## S-formylglutathione hydrolase (ESD) in Sus scrofa [Q9GJT2]

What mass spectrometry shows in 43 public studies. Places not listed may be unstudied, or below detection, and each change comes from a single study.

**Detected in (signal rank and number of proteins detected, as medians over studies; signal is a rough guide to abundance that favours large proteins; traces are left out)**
fermented sausage (Sus scrofa with Lactococcus lactis): no. 140 of 1900 (1 study)
pancreatic ductal organoids: no. 360 of 8300 (1 study)
lung: no. 270 of 4600 (1 study)
left atrium: no. 300 of 5200 (1 study)
liver: no. 270 of 3700 (2 studies, 260 to 270)
left ventricle: no. 340 of 5000 (1 study)
right atrium: no. 350 of 5200 (1 study)
lung: no. 330 of 4200 (2 studies, 160 to 500)
right ventricle: no. 360 of 5000 (1 study)
peripheral blood mononuclear cells: no. 270 of 2800 (1 study)
pancreas: no. 440 of 6500 (2 studies, 390 to 480)
monocyte-derived macrophages: no. 79 of 170 (1 study)
artery: no. 280 of 2100 (1 study)
longissimus dorsi muscle: no. 470 of 5100 (1 study)
liver: no. 260 of 1500 (1 study)
monocyte-derived macrophages (Sus scrofa with Suid alphaherpesvirus 1): no. 100 of 200 (1 study)
caudate nucleus: no. 570 of 5100 (1 study)
heart left ventricle: no. 400 of 2400 (2 studies, 390 to 400)
triceps brachii muscle: no. 260 of 950 (1 study)
IPEC-J2 cells (Sus scrofa with Salmonella enterica): no. 380 of 2100 (1 study)
cerebral cortex: no. 570 of 4600 (1 study)
monocyte-derived macrophages (Sus scrofa with African swine fever virus): no. 140 of 270 (1 study)
biceps femoris muscle: no. 270 of 910 (1 study)
stomach pylorus: no. 540 of 3000 (1 study)
IPEC-J2 cells: no. 450 of 2000 (1 study)
skeletal muscle: no. 430 of 1800 (4 studies, 320 to 550)
lung lower lobe: no. 580 of 3200 (1 study)
duodenum: no. 620 of 3500 (1 study)
ileum: no. 610 of 3300 (1 study)
adenohypophysis: no. 550 of 2600 (1 study)
sperm: no. 440 of 1700 (1 study)
jejunum: no. 640 of 3500 (1 study)
retina: no. 280 of 630 (2 studies, 270 to 290)
endometrium: no. 800 of 5100 (1 study)
kidney: no. 660 of 3300 (1 study)
airway leukocytes: no. 580 of 2400 (1 study)
heart: no. 520 of 1700 (3 studies, 460 to 700)
skeletal muscle (thigh): no. 520 of 1700 (1 study)
skeletal muscle (upper arm): no. 500 of 1600 (1 study)
lung upper lobe: no. 690 of 2900 (1 study)
vocal fold: no. 540 of 1600 (1 study)
stomach fundus: no. 670 of 2400 (1 study)
muscle satellite cells: no. 720 of 2700 (1 study)
distal colon: no. 790 of 3200 (1 study)
jejunum: no. 620 of 1300 (1 study)
jejunum (Sus scrofa domesticus with Porcine epidemic diarrhea virus): no. 710 of 1300 (1 study)
sperm: no. 860 of 1800 (1 study)
WSL cells: no. 1300 of 3300 (2 studies, 990 to 1700)
proximal colon: no. 1400 of 3500 (1 study)
anterior pituitary cells: no. 2100 of 6400 (1 study)
cecum: no. 1700 of 3500 (1 study)
breast: no. 1400 of 2200 (1 study)
granulosa cells: no. 1800 of 3700 (2 studies, 1400 to 2300)

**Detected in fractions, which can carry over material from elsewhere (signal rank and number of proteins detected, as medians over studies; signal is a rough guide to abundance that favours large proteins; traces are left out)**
seminal plasma, extracellular vesicles: no. 300 of 1700 (3 studies, 240 to 400)
kidney, cytosol: no. 290 of 1600 (1 study)
liver, cytosol: no. 320 of 1300 (1 study)
artery, decellularized extracellular matrix: no. 650 of 2400 (1 study)

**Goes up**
6 months vs 0 months old, large-body Lijiang pigs, in longissimus dorsi muscle of large-body Lijiang pigs: 1.6× (n=3)
6 months vs 0 months old, small-body Lijiang pigs, in longissimus dorsi muscle of small-body Lijiang pigs: 2.8× (n=3)

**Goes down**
Duchenne muscular dystrophy model (DMD exon 52 deletion) vs wild type, in skeletal muscle (tibialis cranialis) of 3.5-month-old pigs: 1.7× (n=3)